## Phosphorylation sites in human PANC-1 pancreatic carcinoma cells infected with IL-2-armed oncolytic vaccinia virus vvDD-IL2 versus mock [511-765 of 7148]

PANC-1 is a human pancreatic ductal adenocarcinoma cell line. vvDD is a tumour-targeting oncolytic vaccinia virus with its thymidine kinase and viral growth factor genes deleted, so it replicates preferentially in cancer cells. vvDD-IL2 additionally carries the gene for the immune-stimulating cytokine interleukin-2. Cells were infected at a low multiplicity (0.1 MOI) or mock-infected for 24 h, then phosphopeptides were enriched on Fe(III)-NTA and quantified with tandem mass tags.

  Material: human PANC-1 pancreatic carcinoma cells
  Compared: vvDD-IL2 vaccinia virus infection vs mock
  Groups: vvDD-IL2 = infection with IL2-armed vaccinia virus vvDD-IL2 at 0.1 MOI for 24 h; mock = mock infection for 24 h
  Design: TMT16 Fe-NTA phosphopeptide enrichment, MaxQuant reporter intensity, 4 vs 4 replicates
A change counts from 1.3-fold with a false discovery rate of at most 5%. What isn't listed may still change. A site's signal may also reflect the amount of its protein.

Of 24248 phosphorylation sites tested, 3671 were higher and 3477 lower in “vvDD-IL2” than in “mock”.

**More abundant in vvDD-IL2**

| Gene | Site | Accession | Name | Matched species | Factor | Replicates agreeing |
| --- | --- | --- | --- | --- | --- | --- |
| OPG089 | S8 | Q80HX0 | Putative nuclease OPG089 | Vaccinia virus | 4x | 4/4 |
| HUWE1 | S2724 | Q7Z6Z7 | E3 ubiquitin-protein ligase HUWE1 | Homo sapiens | 4x | 4/4 |
| OPG119 | S120 | P04310 | DNA-directed RNA polymerase 18 kDa subunit | Vaccinia virus | 4x | 4/4 |
| RPL26 | T139 | P61254 | Large ribosomal subunit protein uL24 | Homo sapiens | 4x | 4/4 |
| OPG110 | S12 | P07242 | Late transcription elongation factor OPG110 | Vaccinia virus | 4x | 4/4 |
| RNF213 | T84 | Q63HN8 | E3 ubiquitin-protein ligase RNF213 | Homo sapiens | 4x | 4/4 |
| EEPD1 | S428 | Q7L9B9 | Endonuclease/exonuclease/phosphatase family domain-containing protein 1 | Homo sapiens | 4x | 4/4 |
| RACK1 | S276 | P63244 | Small ribosomal subunit protein RACK1 | Homo sapiens | 4x | 4/4 |
| RFC4 | S28 | P35249 | Replication factor C subunit 4 | Homo sapiens | 4x | 4/4 |
| OPG144 | S14 | P68593 | Virion membrane protein OPG144 precursor | Vaccinia virus | 4x | 4/4 |
| OPG164 | S160 | P68619 | Protein OPG164 | Vaccinia virus | 4x | 4/4 |
| DTX3L | S212 | Q8TDB6 | E3 ubiquitin-protein ligase DTX3L | Homo sapiens | 3.9x | 4/4 |
| NFIC | S275 | P08651 | Nuclear factor 1 C-type | Homo sapiens | 3.9x | 4/4 |
| DDX43 | S158 | Q9NXZ2 | Probable ATP-dependent RNA helicase DDX43 | Homo sapiens | 3.9x | 4/4 |
| PLEC | S2578 | Q15149 | Plectin | Homo sapiens | 3.9x | 4/4 |
| RRBP1 | S154 | Q9P2E9 | Ribosome-binding protein 1 | Homo sapiens | 3.9x | 4/4 |
| GIGYF2 | S1100 | Q6Y7W6 | GRB10-interacting GYF protein 2 | Homo sapiens | 3.9x | 4/4 |
| OPG173 | T34 | Q80HU0 | Protein OPG173 | Vaccinia virus | 3.9x | 4/4 |
| RPL29 | S158 | P47914 | 60S ribosomal protein L29 | Homo sapiens | 3.9x | 4/4 |
| MAP4 | S14 | P27816 | Microtubule-associated protein | Homo sapiens | 3.9x | 4/4 |
| RANBP1 | S171 | P43487 | Ran-specific GTPase-activating protein | Homo sapiens | 3.9x | 4/4 |
| SUMO2 | T12 | P61956 | Small ubiquitin-related modifier 2 | Homo sapiens | 3.9x | 4/4 |
| OPG125 | S15 | P68440 | Scaffold protein OPG125 | Vaccinia virus | 3.9x | 4/4 |
| TOP2B | S50 | Q02880 | DNA topoisomerase 2-beta | Homo sapiens | 3.8x | 4/4 |
| OPG161 | S12 | P68617 | Protein OPG161 | Vaccinia virus | 3.8x | 4/4 |
| OPG164 | S175 | P68619 | Protein OPG164 | Vaccinia virus | 3.8x | 4/4 |
| CCDC18 | S421 | Q5T9S5 | Coiled-coil domain-containing protein 18 | Homo sapiens | 3.8x | 4/4 |
| SARS | S258 | Q5T5C7 | Serine--tRNA ligase, cytoplasmic | Homo sapiens | 3.8x | 4/4 |
| HNRNPL | S298 | P14866 | Heterogeneous nuclear ribonucleoprotein L | Homo sapiens | 3.8x | 4/4 |
| ADAM29 | Y54 | Q9UKF5 | Disintegrin and metalloproteinase domain-containing protein 29 | Homo sapiens | 3.8x | 4/4 |
| CAST | S52 | P20810 | Calpastatin | Homo sapiens | 3.8x | 4/4 |
| OPG037 | S187 | P14356 | Inhibitor of Apoptosis OPG037 | Vaccinia virus | 3.8x | 4/4 |
| KIAA1033 | S7 | A0A087X256 | WASH complex subunit 7 | Homo sapiens | 3.8x | 4/4 |
| ATE1 | S144 | O95260 | Arginyl-tRNA--protein transferase 1 | Homo sapiens | 3.8x | 4/4 |
| VACWR085 | S256 | P68716 | Assembly protein G7 | Vaccinia virus | 3.8x | 4/4 |
| TNKS1BP1 | S1248 | Q9C0C2 | 182 kDa tankyrase-1-binding protein | Homo sapiens | 3.8x | 4/4 |
| HDLBP | S1223 | Q00341 | Vigilin | Homo sapiens | 3.8x | 4/4 |
| OPG146 | S32 | P68714 | Protein OPG146 | Vaccinia virus | 3.8x | 4/4 |
| CNOT11 | S37 | Q9UKZ1 | CCR4-NOT transcription complex subunit 11 | Homo sapiens | 3.8x | 4/4 |
| SRP14 | T45 | P37108 | Signal recognition particle 14 kDa protein | Homo sapiens | 3.7x | 4/4 |
| PDIA6 | S148 | Q15084 | Protein disulfide-isomerase A6 | Homo sapiens | 3.7x | 4/4 |
| NXF1 | S111 | Q9UBU9 | Nuclear RNA export factor 1 | Homo sapiens | 3.7x | 4/4 |
| PCM1 | S1860 | Q15154 | Pericentriolar material 1 protein | Homo sapiens | 3.7x | 4/4 |
| RPL37 | S95 | P61927 | Large ribosomal subunit protein eL37 | Homo sapiens | 3.7x | 4/4 |
| EPRS1 | S998 | P07814 | Bifunctional glutamate/proline--tRNA ligase | Homo sapiens | 3.7x | 4/4 |
| ACBD3 | T342 | Q9H3P7 | Golgi resident protein GCP60 | Homo sapiens | 3.7x | 4/4 |
| PICALM | S303 | Q13492 | Phosphatidylinositol-binding clathrin assembly protein | Homo sapiens | 3.7x | 4/4 |
| TNRC6B | S222 | Q9UPQ9 | Trinucleotide repeat-containing gene 6B protein | Homo sapiens | 3.7x | 4/4 |
| UBAP2 | S51 | Q5T6F2 | Ubiquitin-associated protein 2 | Homo sapiens | 3.7x | 4/4 |
| YTHDF1 | T8 | Q9BYJ9 | YTH domain-containing family protein 1 | Homo sapiens | 3.7x | 4/4 |
| RPS16 | S3 | P62249 | Small ribosomal subunit protein uS9 | Homo sapiens | 3.7x | 4/4 |
| ARHGAP26 | S152 | Q9UNA1 | Rho GTPase-activating protein 26 | Homo sapiens | 3.7x | 4/4 |
| TOP2B | S1254 | Q02880 | DNA topoisomerase 2-beta | Homo sapiens | 3.7x | 4/4 |
| TRIO | S1840 | O75962 | Triple functional domain protein | Homo sapiens | 3.7x | 4/4 |
| USP10 | S549 | Q14694 | Ubiquitin carboxyl-terminal hydrolase 10 | Homo sapiens | 3.7x | 4/4 |
| GGCX | S26 | P38435 | Vitamin K-dependent gamma-carboxylase | Homo sapiens | 3.7x | 4/4 |
| MAP1B | S965 | P46821 | Microtubule-associated protein 1B | Homo sapiens | 3.7x | 4/4 |
| OPG125 | T4 | P68440 | Scaffold protein OPG125 | Vaccinia virus | 3.7x | 4/4 |
| OPG097 | T8 | P07614 | Protein OPG097 | Vaccinia virus | 3.7x | 4/4 |
| EIF4G2 | S67 | P78344 | Eukaryotic translation initiation factor 4 gamma 2 | Homo sapiens | 3.7x | 4/4 |
| EPS15 | S744 | P42566 | Epidermal growth factor receptor substrate 15 | Homo sapiens | 3.7x | 4/4 |
| OPG162 | S3 | P24761 | Protein OPG162 | Vaccinia virus | 3.7x | 4/4 |
| VACWR165 | S103 | P24765 | Protein A40 | Vaccinia virus | 3.7x | 4/4 |
| YBX1 | T271 | P67809 | Y-box-binding protein 1 | Homo sapiens | 3.7x | 4/4 |
| TOP2A | S1426 | P11388 | DNA topoisomerase 2-alpha | Homo sapiens | 3.7x | 4/4 |
| TOP2A | S1491 | P11388 | DNA topoisomerase 2-alpha | Homo sapiens | 3.7x | 4/4 |
| MYO18A | S1528 | Q92614 | Unconventional myosin-XVIIIa | Homo sapiens | 3.7x | 4/4 |
| BIRC6 | S4019 | Q9NR09 | Dual E2 ubiquitin-conjugating enzyme/E3 ubiquitin-protein ligase BIRC6 | Homo sapiens | 3.6x | 4/4 |
| OPG069 | T9 | P68446 | Protein OPG069 | Vaccinia virus | 3.6x | 4/4 |
| OPG136 | S763 | P16715 | Major core protein OPG136 precursor | Vaccinia virus | 3.6x | 4/4 |
| PHPT1 | S33 | Q9NRX4 | 14 kDa phosphohistidine phosphatase | Homo sapiens | 3.6x | 4/4 |
| HMGA1 | S9 | P17096 | High mobility group protein HMG-I/HMG-Y | Homo sapiens | 3.6x | 4/4 |
| IQGAP1 | S360 | P46940 | Ras GTPase-activating-like protein IQGAP1 | Homo sapiens | 3.6x | 4/4 |
| EMC7 | S226 | Q9NPA0 | Endoplasmic reticulum membrane protein complex subunit 7 | Homo sapiens | 3.6x | 4/4 |
| MSN | S407 | P26038 | Moesin | Homo sapiens | 3.6x | 4/4 |
| CABIN1 | S1740 | Q9Y6J0 | Calcineurin-binding protein cabin-1 | Homo sapiens | 3.6x | 4/4 |
| OPG105 | S6 | P04195 | Cell surface-binding protein OPG105 | Vaccinia virus | 3.6x | 4/4 |
| SPCS2 | S14 | Q15005 | Signal peptidase complex subunit 2 | Homo sapiens | 3.6x | 4/4 |
| OPG164 | S49 | P68619 | Protein OPG164 | Vaccinia virus | 3.6x | 4/4 |
| HMGA1 | S4 | P17096 | High mobility group protein HMG-I/HMG-Y | Homo sapiens | 3.6x | 4/4 |
| CANX | S132 | P27824 | Calnexin | Homo sapiens | 3.6x | 4/4 |
| TTF2 | S179 | Q9UNY4 | Transcription termination factor 2 | Homo sapiens | 3.6x | 4/4 |
| VACWR085 | S294 | P68716 | Assembly protein G7 | Vaccinia virus | 3.6x | 4/4 |
| RIF1 | S1166 | Q5UIP0 | Telomere-associated protein RIF1 | Homo sapiens | 3.6x | 4/4 |
| BIRC6 | S647 | Q9NR09 | Dual E2 ubiquitin-conjugating enzyme/E3 ubiquitin-protein ligase BIRC6 | Homo sapiens | 3.6x | 4/4 |
| APTX | S255 | Q7Z2E3 | Aprataxin | Homo sapiens | 3.6x | 4/4 |
| p28 | S168 | P17366 | Truncated p28 protein | Vaccinia virus | 3.6x | 4/4 |
| OPG137 | S171 | Q80HV8 | Protein OPG137 | Vaccinia virus | 3.6x | 4/4 |
| MAP1B | S1171 | P46821 | Microtubule-associated protein 1B | Homo sapiens | 3.6x | 4/4 |
| MFF | S258 | Q9GZY8 | Mitochondrial fission factor | Homo sapiens | 3.6x | 4/4 |
| OPG110 | S46 | P07242 | Late transcription elongation factor OPG110 | Vaccinia virus | 3.6x | 4/4 |
| HUWE1 | S2718 | Q7Z6Z7 | E3 ubiquitin-protein ligase HUWE1 | Homo sapiens | 3.6x | 4/4 |
| OPG042 | S422 | P18377 | Virion nicking-joining enzyme | Vaccinia virus | 3.6x | 4/4 |
| LRPPRC | S75 | P42704 | Leucine-rich PPR motif-containing protein, mitochondrial | Homo sapiens | 3.5x | 4/4 |
| RBM14 | S244 | Q96PK6 | RNA-binding protein 14 | Homo sapiens | 3.5x | 4/4 |
| OPG135 | S106 | Q85320 | Virion membrane protein OPG135 | Vaccinia virus | 3.5x | 4/4 |
| OPG129 | S400 | P06440 | Major core protein OPG129 | Vaccinia virus | 3.5x | 4/4 |
| OPG161 | S169 | P68617 | Protein OPG161 | Vaccinia virus | 3.5x | 4/4 |
| OPG083 | T150 | P12926 | Core protease OPG083 | Vaccinia virus | 3.5x | 4/4 |
| CUX1 | S872 | P39880-3 | Homeobox protein cut-like 1 | Homo sapiens | 3.5x | 4/4 |
| CD46 | S391 | P15529 | Membrane cofactor protein | Homo sapiens | 3.5x | 4/4 |
| COPB1 | S528 | P53618 | Coatomer subunit beta | Homo sapiens | 3.5x | 4/4 |
| ATM | S2996 | Q13315 | Serine-protein kinase ATM | Homo sapiens | 3.5x | 4/4 |
| CAPRIN1 | S6 | Q14444 | Caprin-1 | Homo sapiens | 3.5x | 4/4 |
| PTBP1 | S33 | P26599 | Polypyrimidine tract-binding protein 1 | Homo sapiens | 3.5x | 4/4 |
| PACSIN2 | S387 | Q9UNF0 | Protein kinase C and casein kinase substrate in neurons protein 2 | Homo sapiens | 3.5x | 4/4 |
| PRRC2C | S2076 | Q9Y520 | Protein PRRC2C | Homo sapiens | 3.5x | 4/4 |
| OPG065 | S10 | P21605 | RNA-binding protein OPG065 | Vaccinia virus | 3.5x | 4/4 |
| EHBP1L1 | S1218 | Q8N3D4 | EH domain-binding protein 1-like protein 1 | Homo sapiens | 3.5x | 4/4 |
| OPG126 | S6 | P07610 | Viral late gene transcription factor 2 | Vaccinia virus | 3.5x | 4/4 |
| SRFBP1 | S184 | Q8NEF9 | Serum response factor-binding protein 1 | Homo sapiens | 3.5x | 4/4 |
| LPCAT1 | S15 | Q8NF37 | Lysophosphatidylcholine acyltransferase 1 | Homo sapiens | 3.5x | 4/4 |
| OPG102 | S320 | P07617 | Cap-specific mRNA (nucleoside-2'-O-)-methyltransferase | Vaccinia virus | 3.5x | 4/4 |
| VACWR085 | S261 | P68716 | Assembly protein G7 | Vaccinia virus | 3.5x | 4/4 |
| LPCAT1 | S14 | Q8NF37 | Lysophosphatidylcholine acyltransferase 1 | Homo sapiens | 3.5x | 4/4 |
| PTPN11 | S160 | Q06124 | Tyrosine-protein phosphatase non-receptor type 11 | Homo sapiens | 3.5x | 4/4 |
| ABCF3 | S83 | Q9NUQ8 | ATP-binding cassette sub-family F member 3 | Homo sapiens | 3.5x | 4/4 |
| OPG097 | T3 | P07614 | Protein OPG097 | Vaccinia virus | 3.5x | 4/4 |
| TP53BP1 | T593 | Q12888 | TP53-binding protein 1 | Homo sapiens | 3.4x | 4/4 |
| STBD1 | S194 | O95210 | Starch-binding domain-containing protein 1 | Homo sapiens | 3.4x | 4/4 |
| OPG164 | S197 | P68619 | Protein OPG164 | Vaccinia virus | 3.4x | 4/4 |
| BIRC6 | S4023 | Q9NR09 | Dual E2 ubiquitin-conjugating enzyme/E3 ubiquitin-protein ligase BIRC6 | Homo sapiens | 3.4x | 4/4 |
| GIGYF2 | S1108 | Q6Y7W6 | GRB10-interacting GYF protein 2 | Homo sapiens | 3.4x | 4/4 |
| OPG088 | S100 | P68460 | Glutaredoxin-2 | Vaccinia virus | 3.4x | 4/4 |
| MTDH | T326 | Q86UE4 | Metadherin | Homo sapiens | 3.4x | 4/4 |
| TTF2 | S180 | Q9UNY4 | Transcription termination factor 2 | Homo sapiens | 3.4x | 4/4 |
| WDR44 | S126 | Q5JSH3 | WD repeat-containing protein 44 | Homo sapiens | 3.4x | 4/4 |
| EPHA2 | S961 | P29317 | Ephrin type-A receptor 2 | Homo sapiens | 3.4x | 4/4 |

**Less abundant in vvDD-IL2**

| Gene name | Site | Accession | Protein | Factor | Replicates agreeing |
| --- | --- | --- | --- | --- | --- |
| MDC1 | S1687 | Q14676 | Mediator of DNA damage checkpoint protein 1 | 2.2x | 4/4 |
| RB1 | S811 | P06400 | Retinoblastoma-associated protein | 2.2x | 4/4 |
| THRAP3 | S600 | Q9Y2W1 | Thyroid hormone receptor-associated protein 3 | 2.2x | 4/4 |
| MDC1 | S1312 | Q14676 | Mediator of DNA damage checkpoint protein 1 | 2.2x | 4/4 |
| CTNND1 | S346 | O60716 | Catenin delta-1 | 2.2x | 4/4 |
| PRCC | S212 | Q92733 | Proline-rich protein PRCC | 2.2x | 4/4 |
| HIRIP3 | T471 | Q9BW71 | HIRA-interacting protein 3 | 2.2x | 4/4 |
| TONSL | S865 | Q96HA7 | Tonsoku-like protein | 2.2x | 4/4 |
| CDK5RAP2 | S548 | Q96SN8 | CDK5 regulatory subunit-associated protein 2 | 2.2x | 4/4 |
| FLYWCH1 | S503 | Q4VC44 | FLYWCH-type zinc finger-containing protein 1 | 2.2x | 4/4 |
| H1-0 | T153 | P07305 | Histone H1.0 | 2.2x | 4/4 |
| UBAP2L | S131 | Q14157 | Ubiquitin-associated protein 2-like | 2.2x | 4/4 |
| H1-2 | T146 | P16403 | Histone H1.2 | 2.2x | 4/4 |
| MAPK6 | S684 | Q16659 | Mitogen-activated protein kinase 6 | 2.2x | 4/4 |
| LMO7 | S1423 | Q8WWI1 | LIM domain only protein 7 | 2.2x | 4/4 |
| SNRNP200 | S2133 | O75643 | U5 small nuclear ribonucleoprotein 200 kDa helicase | 2.2x | 4/4 |
| MSH6 | S79 | P52701 | DNA mismatch repair protein Msh6 | 2.2x | 4/4 |
| PHF14 | S59 | O94880 | PHD finger protein 14 | 2.2x | 4/4 |
| DIS3L2 | S31 | Q8IYB7 | DIS3-like exonuclease 2 | 2.2x | 4/4 |
| SNW1 | S446 | Q13573 | SNW domain-containing protein 1 | 2.2x | 4/4 |
| BUB1 | S593 | O43683 | Mitotic checkpoint serine/threonine-protein kinase BUB1 | 2.2x | 4/4 |
| FBXO28 | S235 | Q9NVF7 | F-box only protein 28 | 2.2x | 4/4 |
| JCAD | S837 | Q9P266 | Junctional cadherin 5-associated protein | 2.2x | 4/4 |
| CHTF18 | S225 | Q8WVB6 | Chromosome transmission fidelity protein 18 homolog | 2.2x | 4/4 |
| ZFAND5 | S48 | O76080 | AN1-type zinc finger protein 5 | 2.2x | 4/4 |
| XRCC1 | S241 | P18887 | DNA repair protein XRCC1 | 2.2x | 4/4 |
| FBRS | S281 | Q9HAH7 | Probable fibrosin-1 | 2.2x | 4/4 |
| EXOC2 | T440 | Q96KP1 | Exocyst complex component 2 | 2.2x | 4/4 |
| ATXN2L | T421 | Q8WWM7 | Ataxin-2-like protein | 2.2x | 4/4 |
| TPX2 | S486 | Q9ULW0 | Targeting protein for Xklp2 | 2.2x | 4/4 |
| ANKRD52 | S1028 | Q8NB46 | Serine/threonine-protein phosphatase 6 regulatory ankyrin repeat subunit C | 2.2x | 4/4 |
| RRP15 | S226 | Q9Y3B9 | RRP15-like protein | 2.2x | 4/4 |
| MYBBP1A | S1314 | Q9BQG0 | Myb-binding protein 1A | 2.2x | 4/4 |
| MCM4 | T110 | P33991 | DNA replication licensing factor MCM4 | 2.2x | 4/4 |
| FARP2 | T28 | O94887 | FERM, ARHGEF and pleckstrin domain-containing protein 2 | 2.2x | 4/4 |
| CCT4 | S381 | P50991 | T-complex protein 1 subunit delta | 2.2x | 4/4 |
| ARHGEF6 | S488 | Q15052 | Rho guanine nucleotide exchange factor 6 | 2.2x | 4/4 |
| CLIP2 | S202 | Q9UDT6 | CAP-Gly domain-containing linker protein 2 | 2.2x | 4/4 |
| PNISR | S762 | Q8TF01 | Arginine/serine-rich protein PNISR | 2.2x | 4/4 |
| KIDINS220 | S1574 | Q9ULH0 | Kinase D-interacting substrate of 220 kDa | 2.2x | 4/4 |
| TUBGCP3 | S896 | Q96CW5 | Gamma-tubulin complex component 3 | 2.2x | 4/4 |
| TNRC18 | S1925 | O15417 | Trinucleotide repeat-containing gene 18 protein | 2.1x | 4/4 |
| MKI67 | T1963 | P46013 | Proliferation marker protein Ki-67 | 2.1x | 4/4 |
| MKI67 | T1764 | P46013 | Proliferation marker protein Ki-67 | 2.1x | 4/4 |
| DDX18 | S86 | Q9NVP1 | ATP-dependent RNA helicase DDX18 | 2.1x | 4/4 |
| SRRM1 | S420 | Q8IYB3 | Serine/arginine repetitive matrix protein 1 | 2.1x | 4/4 |
| CHAF1A | S873 | Q13111 | Chromatin assembly factor 1 subunit A | 2.1x | 4/4 |
| DNMT1 | S154 | P26358 | DNA (cytosine-5)-methyltransferase 1 | 2.1x | 4/4 |
| PPIA | T73 | P62937 | Peptidyl-prolyl cis-trans isomerase A | 2.1x | 4/4 |
| RPS6KC1 | S664 | Q96S38 | Ribosomal protein S6 kinase delta-1 | 2.1x | 4/4 |
| NCL | T76 | P19338 | Nucleolin | 2.1x | 4/4 |
| LEMD3 | T883 | Q9Y2U8 | Inner nuclear membrane protein Man1 | 2.1x | 4/4 |
| CDCA8 | S194 | Q53HL2 | Borealin | 2.1x | 4/4 |
| EEF2 | T57 | P13639 | Elongation factor 2 | 2.1x | 4/4 |
| SMARCC2 | T322 | Q8TAQ2 | SWI/SNF complex subunit SMARCC2 | 2.1x | 4/4 |
| UBAP2L | S416 | Q14157 | Ubiquitin-associated protein 2-like | 2.1x | 4/4 |
| CHAF1B | T503 | Q13112 | Chromatin assembly factor 1 subunit B | 2.1x | 4/4 |
| FSAF1 | S279 | Q8NDD1 | 40S small subunit processome assembly factor 1 | 2.1x | 4/4 |
| YTHDC1 | S49 | Q96MU7 | YTH domain-containing protein 1 | 2.1x | 4/4 |
| ANKS1A | S666 | Q92625 | Ankyrin repeat and SAM domain-containing protein 1A | 2.1x | 4/4 |
| UBE2O | S515 | Q9C0C9 | (E3-independent) E2 ubiquitin-conjugating enzyme | 2.1x | 4/4 |
| GPRC5C | T326 | Q9NQ84 | G-protein coupled receptor family C group 5 member C | 2.1x | 4/4 |
| MYC | S79 | P01106 | Myc proto-oncogene protein | 2.1x | 4/4 |
| mkl1 | S303 | A0A494BZX7 | MKL/myocardin-like protein 1 | 2.1x | 4/4 |
| SIN3B | T262 | O75182 | Paired amphipathic helix protein Sin3b | 2.1x | 4/4 |
| ANKRD11 | T1419 | Q6UB99 | Ankyrin repeat domain-containing protein 11 | 2.1x | 4/4 |
| GATAD2A | S546 | Q86YP4 | Transcriptional repressor p66-alpha | 2.1x | 4/4 |
| AMPD2 | S64 | Q01433 | AMP deaminase 2 | 2.1x | 4/4 |
| MBD3 | S56 | O95983 | Methyl-CpG-binding domain protein 3 | 2.1x | 4/4 |
| BHLHE41 | T236 | Q9C0J9 | Class E basic helix-loop-helix protein 41 | 2.1x | 4/4 |
| BRIP1 | S1237 | Q9BX63 | Fanconi anemia group J protein | 2.1x | 4/4 |
| TCOF1 | T310 | Q13428 | Treacle protein | 2.1x | 4/4 |
| MTCL1 | S1679 | Q9Y4B5 | Microtubule cross-linking factor 1 | 2.1x | 4/4 |
| TNRC18 | S611 | O15417 | Trinucleotide repeat-containing gene 18 protein | 2.1x | 4/4 |
| H1-3 | S189 | P16402 | Histone H1.3 | 2.1x | 4/4 |
| HIRA | T555 | P54198 | Protein HIRA | 2.1x | 4/4 |
| JCAD | S1317 | Q9P266 | Junctional cadherin 5-associated protein | 2.1x | 4/4 |
| ECT2 | S716 | Q9H8V3 | Protein ECT2 | 2.1x | 4/4 |
| NOPCHAP1 | S178 | Q8N5I9 | NOP protein chaperone 1 | 2.1x | 4/4 |
| ARHGAP29 | S930 | Q52LW3 | Rho GTPase-activating protein 29 | 2.1x | 4/4 |
| ZNF616 | S49 | Q08AN1 | Zinc finger protein 616 | 2.1x | 4/4 |
| CTDSPL2 | S69 | Q05D32 | CTD small phosphatase-like protein 2 | 2.1x | 4/4 |
| ILK | T172 | Q13418 | Integrin-linked protein kinase | 2.1x | 4/4 |
| MKI67 | S1329 | P46013 | Proliferation marker protein Ki-67 | 2.1x | 4/4 |
| EXOC1 | S473 | Q9NV70 | Exocyst complex component 1 | 2.1x | 4/4 |
| CENPC | S89 | Q03188 | Centromere protein C | 2.1x | 4/4 |
| POM121 | T104 | Q96HA1 | Nuclear envelope pore membrane protein POM 121 | 2.1x | 4/4 |
| KIF22 | T463 | Q14807 | Kinesin-like protein KIF22 | 2.1x | 4/4 |
| NUP153 | S1463 | P49790 | Nuclear pore complex protein Nup153 | 2.1x | 4/4 |
| SENP7 | S46 | Q9BQF6 | Sentrin-specific protease 7 | 2.1x | 4/4 |
| AHNAK2 | S497 | Q8IVF2 | Protein AHNAK2 | 2.1x | 4/4 |
| GTSE1 | S582 | Q9NYZ3 | G2 and S phase-expressed protein 1 | 2.1x | 4/4 |
| RIF1 | S2348 | Q5UIP0 | Telomere-associated protein RIF1 | 2.1x | 4/4 |
| ZYX | S281 | Q15942 | Zyxin | 2.1x | 4/4 |
| MTCL1 | S1730 | Q9Y4B5 | Microtubule cross-linking factor 1 | 2.1x | 4/4 |
| ERCC6L | S774 | Q2NKX8 | DNA excision repair protein ERCC-6-like | 2.1x | 4/4 |
| JPT2 | S125 | Q9H910 | Jupiter microtubule associated homolog 2 | 2.1x | 4/4 |
| BMP2K | T1000 | Q9NSY1 | BMP-2-inducible protein kinase | 2.1x | 4/4 |
| ARHGAP39 | S388 | Q9C0H5 | Rho GTPase-activating protein 39 | 2.1x | 4/4 |
| MCM9 | S952 | Q9NXL9 | DNA helicase MCM9 | 2.1x | 4/4 |
| RAD18 | S99 | Q9NS91 | E3 ubiquitin-protein ligase RAD18 | 2.1x | 4/4 |
| SCRIB | S1561 | A0A0G2JPP5 | Protein scribble homolog | 2.1x | 4/4 |
| SPATS2L | T201 | Q9NUQ6 | SPATS2-like protein | 2.1x | 4/4 |
| MAPK6 | S386 and/or T389 | Q16659 | Mitogen-activated protein kinase 6 | 2.1x | 4/4 |
| TRIP12 | T748 | Q14669 | E3 ubiquitin-protein ligase TRIP12 | 2.1x | 4/4 |
| SNX14 | S487 | Q9Y5W7 | Sorting nexin-14 | 2.1x | 4/4 |
| SP1 | T681 | P08047 | Transcription factor Sp1 | 2.1x | 4/4 |
| TBX3 | S409 | O15119 | T-box transcription factor TBX3 | 2.1x | 4/4 |
| INCENP | S914 | Q9NQS7 | Inner centromere protein | 2.1x | 4/4 |
| DARS1 | T52 | P14868 | Aspartate--tRNA ligase, cytoplasmic | 2.1x | 4/4 |
| GTF3C4 | S604 | Q9UKN8 | General transcription factor 3C polypeptide 4 | 2.1x | 4/4 |
| NACA | S2029 | E9PAV3 | Nascent polypeptide-associated complex subunit alpha, muscle-specific form | 2.1x | 4/4 |
| FAM65A | S187 | A0A0A0MTL6 | Protein FAM65A | 2.1x | 4/4 |
| TNKS1BP1 | S1654 | Q9C0C2 | 182 kDa tankyrase-1-binding protein | 2.1x | 4/4 |
| SYTL2 | S511 | Q9HCH5 | Synaptotagmin-like protein 2 | 2.1x | 4/4 |
| FOXM1 | T620 | Q08050 | Forkhead box protein M1 | 2.1x | 4/4 |
| SCRIB | T883 | A0A0G2JPP5 | Protein scribble homolog | 2.1x | 4/4 |
| MAML1 | S45 | Q92585 | Mastermind-like protein 1 | 2.1x | 4/4 |
| ECT2 | T359 | Q9H8V3 | Protein ECT2 | 2.1x | 4/4 |
| MIS18BP1 | T1024 | Q6P0N0 | Mis18-binding protein 1 | 2.1x | 4/4 |
| DOCK9 | S927 | Q9BZ29 | Dedicator of cytokinesis protein 9 | 2.1x | 4/4 |
| DEK | S51 | P35659 | Protein DEK | 2.1x | 4/4 |
| RBL1 | S762 | P28749 | Retinoblastoma-like protein 1 | 2.1x | 4/4 |
| KIF23 | T450 | Q02241 | Kinesin-like protein KIF23 | 2.1x | 4/4 |
| CBX5 | S92 | P45973 | Chromobox protein homolog 5 | 2.1x | 4/4 |
| MAP1S | S547 | Q66K74 | Microtubule-associated protein 1S | 2.1x | 4/4 |
| NOP56 | S580 | O00567 | Nucleolar protein 56 | 2.1x | 4/4 |